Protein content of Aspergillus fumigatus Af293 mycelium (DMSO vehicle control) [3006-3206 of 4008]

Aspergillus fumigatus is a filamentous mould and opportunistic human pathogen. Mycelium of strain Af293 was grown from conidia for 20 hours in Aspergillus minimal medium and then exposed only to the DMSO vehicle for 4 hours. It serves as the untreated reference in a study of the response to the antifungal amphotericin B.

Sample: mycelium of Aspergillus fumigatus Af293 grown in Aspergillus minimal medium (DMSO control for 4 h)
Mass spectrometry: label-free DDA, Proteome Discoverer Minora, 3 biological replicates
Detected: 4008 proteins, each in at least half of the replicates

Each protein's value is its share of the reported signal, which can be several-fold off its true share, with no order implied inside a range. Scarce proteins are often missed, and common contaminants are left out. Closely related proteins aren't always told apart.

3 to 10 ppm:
Afu1g01720 Transmembrane protein kinase and ribonuclease involved in the unfolded protein response (UPR)
Afu1g02130 Ortholog(s) have calcium activated cation channel activity, role in cation transport and fungal-type vacuole membrane localization
Afu1g02560
Afu1g02680 Ortholog(s) have snoRNA binding activity
Afu1g02800 Putative family 18 chitinase
Afu1g02880
Afu1g03000
Afu1g03100 Putative ATP synthase delta chain
Afu1g03890 Ortholog(s) have Golgi apparatus, endoplasmic reticulum localization
Afu1g05050
Afu1g05980 Putative AMP-binding domain protein
Afu1g06330
Afu1g06890
Afu1g07040
Afu1g07260 Ortholog(s) have Golgi apparatus, endoplasmic reticulum localization
Afu1g07510
Afu1g09730 Has domain(s) with predicted catalytic activity and membrane localization
Afu1g09960 Ortholog of A. nidulans FGSC A4 : AN1271, A. niger CBS 513.88 : An08g01780, Aspergillus wentii : Aspwe1_0036525 and Aspergillus sydowii : Aspsy1_0141432
Afu1g10050 Has domain(s) with predicted ATP binding, ATP-dependent helicase activity, helicase activity, nucleic acid binding activity
Afu1g10280 Putative C2H2 transcription factor
Afu1g10410 Ortholog(s) have ATP binding, ATPase activity, double-stranded telomeric DNA binding, recombinase activity, single-stranded telomeric DNA binding activity
Afu1g10600
Afu1g10940 Putative MAP kinase kinase kinase involved in the HOG (high-osmolarity glycerol) response
Afu1g11670 Ortholog(s) have nucleus localization
Afu1g12900
Afu1g13300 Ortholog(s) have cyclohydrolase activity, role in riboflavin biosynthetic process and cytosol, nucleus localization
Afu1g13690 Ortholog(s) have protein complex binding activity and role in cellular response to calcium ion, cellular response to zinc ion, early endosome to l
Afu1g13910 Ortholog(s) have ATP-dependent 5'-3' DNA helicase activity, damaged DNA binding activity
Afu1g14280
Afu1g14810
Afu1g15610 Putative zinc-binding dehydrogenase family oxidoreductase
Afu1g16210 Ortholog(s) have threonine-tRNA ligase activity and mitochondrion localization
Afu1g16320 Ortholog(s) have protein complex binding activity
Afu2g00540 Ortholog(s) have oxaloacetase activity and role in oxalate metabolic process, oxaloacetate metabolic process
Afu2g01890
Afu2g02020 Ortholog(s) have cytosol, extracellular region, nucleus localization
Afu2g02520
Afu2g02630 protein of unknown function
Afu2g03000 Ortholog(s) have vitamin transporter activity, role in vitamin transport and plasma membrane localization
Afu2g03155
Afu2g03210
Afu2g04750
Afu2g04780 Ortholog(s) have cytosol, nucleus localization
Afu2g06020 Ortholog(s) have role in mitochondrial respiratory chain complex I assembly
Afu2g07670 Ortholog(s) have palmitoyltransferase activity and role in protein palmitoylation, protein targeting to membrane, regulation of endocytosis
Afu2g08080
Afu2g08480 ATP-dependent RNA helicase
Afu2g08850 Ortholog(s) have phospholipid-translocating ATPase activity
Afu2g09355 Has domain(s) with predicted catalytic activity and role in metabolic process
Afu2g09710 Putative protein kinase
Afu2g12120
Afu2g12160
Afu2g12630 Allergen Asp f 13
Afu2g13690 Has domain(s) with predicted acid-amino acid ligase activity
Afu2g14010
Afu2g14240
Afu2g14680 Bzip developmental regulator
Afu2g16700 Ortholog(s) have single-stranded DNA binding, single-stranded DNA-dependent ATPase activity, ubiquitin protein ligase activity
Afu2g16790 Ortholog(s) have endoplasmic reticulum localization
Afu2g16890 Has domain(s) with predicted oxidoreductase activity and role in oxidation-reduction process
Afu3g00730 Protein with Yap1-dependent induction in response to hydrogen peroxide
Afu3g00870 Has domain(s) with predicted N-acetyltransferase activity
Afu3g01450 Putative 3-methyl-2-oxobutanoate dehydrogenase
Afu3g02340 Ortholog(s) have transcription coactivator activity, role in cellular response to drug and cytosol, nucleus localization
Afu3g02830 Putative ankyrin repeat protein
Afu3g03620
Afu3g03670 ABC multidrug transporter with a predicted role in iron metabolism
Afu3g03930 Putative cytochrome P450 monooxygenase
Afu3g04020 Ortholog of A. nidulans FGSC A4 : AN12386, A. oryzae RIB40 : AO090124000070, Aspergillus wentii : Aspwe1_0041008 and Aspergillus sydowii : Aspsy1_0150607
Afu3g05630 Putative phospholipase D
Afu3g05820 ZZ type zinc finger domain protein, putative fungal specific transcription factor
Afu3g05910
Afu3g06540 Ortholog(s) have phosphoadenylyl-sulfate reductase (thioredoxin) activity
Afu3g07020 Putative annexin-like protein
Afu3g07350
Afu3g07480 Ortholog(s) have nucleus localization
Afu3g07740 Ortholog of A. nidulans AN2913
Afu3g09880 Ortholog(s) have 3'-5'-exoribonuclease activity
Afu3g10790
Afu3g10970 Ortholog(s) have protein tyrosine phosphatase activity, role in invasive growth in response to glucose limitation, protein dephosphorylation, pseudohypha
Afu3g12550 Ortholog(s) have role in negative regulation of induction of conjugation with cellular fusion, phosphorelay signal transduction system, regu
Afu3g12960 Putative cytochrome P450
Afu3g13110 Putative adhesin
Afu3g14290 Ortholog(s) have role in asexual sporulation resulting in formation of a cellular spore, hyphal growth and cytosol, nucleus localization
Afu3g14340 protein of unknown function
Afu3g14500 Has domain(s) with predicted catalytic activity and role in metabolic process
Afu3g14880 Predicted oxidoreductase, 2OG-Fe(II) oxygenase family protein
Afu4g00235
Afu4g02790 Has domain(s) with predicted hydrolase activity, acting on carbon-nitrogen (but not peptide) bonds activity and role in nitrogen compound metabolic process
Afu4g03960 Putative C6 transcription factor with a role in beta oxidation of long-chain fatty acids
Afu4g04120
Afu4g04330 Ortholog(s) have nucleus localization
Afu4g04630 Ortholog(s) have role in ER to Golgi vesicle-mediated transport, cellular response to drug, vesicle fusion with Golgi apparatus
Afu4g06740 Ortholog(s) have cytosol, mitochondrion localization
Afu4g06940
Afu4g07020 Has domain(s) with predicted catalytic activity, heme binding, oxidoreductase activity
Afu4g07380 Ortholog(s) have role in histone exchange and NuA4 histone acetyltransferase complex, Swr1 complex localization
Afu4g07520 Ortholog(s) have nucleus localization
Afu4g07570 Ortholog(s) have role in maturation of 5.8S rRNA from tricistronic rRNA transcript (SSU-rRNA, 5.8S rRNA, LSU-rRNA), maturation of LSU-rRNA f
Afu4g07990
Afu4g08280 Has domain(s) with predicted peptidase activity and role in proteolysis
Afu4g08510 Putative RNA triphosphatase involved in mRNA 5' cap formation
Afu4g08550 Ortholog(s) have cytosol, nucleus localization
Afu4g08570
Afu4g08790 Has domain(s) with predicted hydrolase activity
Afu4g09190 Putative S-adenosyl-methionine-sterol-C methyltransferase
Afu4g09230
Afu4g09730
Afu4g09800 Ortholog(s) have Prp19 complex, spliceosomal complex localization
Afu4g10490
Afu4g11230
Afu4g11350
Afu4g11690 Ortholog(s) have cytosol localization
Afu4g11880 Ortholog(s) have U2 snRNP, cytosol localization
Afu4g12280 Ortholog(s) have tRNA (guanine-N7-)-methyltransferase activity, role in tRNA methylation and nucleolus, tRNA methyltransferase complex localization
Afu4g12780
Afu4g13550 Has domain(s) with predicted oxidoreductase activity and role in metabolic process
Afu4g13580 Gamma-glutamyltranspeptidase
Afu4g13630 PE repeat family protein
Afu4g13680 Putative phosphatidylserine synthase
Afu5g01980 Major class 2 histone deacetylase
Afu5g02350 Putative carbon-nitrogen family hydrolase
Afu5g02670
Afu5g02900 Ortholog(s) have Golgi apparatus, cell septum, endoplasmic reticulum localization
Afu5g03850
Afu5g04380 Has domain(s) with predicted DNA binding activity and role in DNA recombination, double-strand break repair
Afu5g05700 Ortholog(s) have 3-hydroxyacyl-
Afu5g06560 Ortholog(s) have role in chromatin silencing at centromere and Rix1 complex, mitotic spindle pole body, nuclear heterochromatin localization
Afu5g07100 Ortholog(s) have sterol binding activity, role in intracellular sterol transport and cortical endoplasmic reticulum, mitochondrion localization
Afu5g07830 Ortholog(s) have nucleus localization
Afu5g08020 Putative helix-loop-helix DNA binding protein
Afu5g08100 Ortholog of Aspergillus fumigatus A1163 : AFUB_055630
Afu5g08965
Afu5g09260
Afu5g09560 Ortholog(s) have unfolded protein binding activity
Afu5g11520 Ortholog(s) have role in ascospore formation, conidiophore development, conidium formation, hyphal growth, sporocarp development involved in sexual reproduction
Afu5g11640 Ortholog(s) have Golgi apparatus, endoplasmic reticulum localization
Afu5g12200 Ortholog(s) have role in asexual sporulation resulting in formation of a cellular spore and heterotrimeric G-protein complex cycle, more
Afu5g13110 Ortholog(s) have cytosol, nucleus localization
Afu5g13350 Putative peptidyl-prolyl cis-trans isomerase
Afu5g14865 protein of unknown function
Afu6g00300 Serine palmitoyltransferase 1
Afu6g00600
Afu6g01820 Has domain(s) with predicted role in transmembrane transport and integral component of membrane localization
Afu6g02140 Putative cyclophilin
Afu6g02620 Has domain(s) with predicted 2-dehydropantoate 2-reductase activity, NADP binding, coenzyme binding, oxidoreductase activity, oxidoreductase activity, acting
Afu6g03840 Ortholog(s) have role in establishment or maintenance of cell polarity, negative regulation of G0 to G1 transition
Afu6g04060
Afu6g04310 Has domain(s) with predicted RNA binding activity
Afu6g04320
Afu6g04510 Ortholog(s) have chromatin DNA binding activity and role in positive regulation of transcription from RNA polymerase II promoter, tRNA modif
Afu6g04705
Afu6g04890 Ortholog(s) have endoplasmic reticulum localization
Afu6g05290 Has domain(s) with predicted role in vesicle docking involved in exocytosis and exocyst localization
Afu6g06445 Has domain(s) with predicted role in regulation of transcription, DNA-templated
Afu6g06990 Ortholog(s) have cyclin-dependent protein serine/threonine kinase inhibitor activity
Afu6g07690
Afu6g08155 Has domain(s) with predicted pyroglutamyl-peptidase activity, role in proteolysis and cytosol localization
Afu6g08220 Ortholog(s) have role in hyphal growth and Cul3-RING ubiquitin ligase complex, cytosol localization
Afu6g08460 Has domain(s) with predicted electron carrier activity, heme binding, iron ion binding, oxidoreductase activity, acting on paired donors, wi
Afu6g09590 Alcohol dehydrogenase, zinc-containing, putative
Afu6g09740 Thioredoxin reductase gliT
Afu6g09820
Afu6g10680 Ortholog(s) have role in DNA-templated transcription, termination, negative regulation of transcription, DNA-templated and nuclear chromatin localization
Afu6g11040 Flavin mononucleotide adenylyltransferase (FMNAT)
Afu6g11120 Ortholog(s) have nucleolus localization
Afu6g11130 Ortholog(s) have single-stranded DNA binding activity and DNA replication factor A complex, cytosol, site of double-strand break localization
Afu6g12430
Afu6g12800 Ortholog(s) have uroporphyrinogen-III synthase activity, role in heme biosynthetic process and cytosol, nucleus localization
Afu6g12890 Ortholog(s) have protein binding, bridging activity and role in phosphatidylinositol biosynthetic process, positive regulation of kinase activity
Afu6g14260 U3 small nucleolar ribonucleoprotein protein
Afu7g00150 FAD-dependent monooxygenase nscC
Afu7g00580 Putative adhesin
Afu7g00950
Afu7g01430 Putative bacterial rhodopsin Family G-protein coupled receptor (GPCR)-like protein
Afu7g01520 Ortholog(s) have cytosol, nucleus localization
Afu7g02050 protein of unknown function
Afu7g02090
Afu7g03890 Ortholog(s) have ATPase activity, role in DNA repair, mitotic chromosome condensation and cytosol, nuclear condensin complex localization
Afu7g04140 Ortholog(s) have D-arabinose 1-dehydrogenase
Afu7g04690
Afu7g04795
Afu7g05250
Afu7g06630 Putative cytochrome P450 monooxygenase
Afu7g08590 Ortholog of Aspergillus fumigatus A1163 : AFUB_097740
Afu7g08600 protein of unknown function
Afu8g00520 Fumagillin biosynthesis terpene cyclase
Afu8g00710 Has domain(s) with predicted role in defense response, negative regulation of growth
Afu8g01160
Afu8g01570
Afu8g03890 Putative cyclophilin
Afu8g04170
Afu8g04350
Afu8g04530
Afu8g04660 Ortholog(s) have microtubule plus-end binding activity and role in activation of bipolar cell growth, ascospore formation, cellular protein loca
Afu8g04890 Ortholog(s) have role in response to salt stress
Afu8g05000 Ortholog(s) have bis(5'-nucleosyl)-tetraphosphatase activity, role in nucleoside catabolic process and cytoplasm, nucleus localization
Afu8g05200 Ortholog(s) have mitochondrial outer membrane localization
Afu8g05240
Afu8g05630 putative chitin synthase
Afu8g07100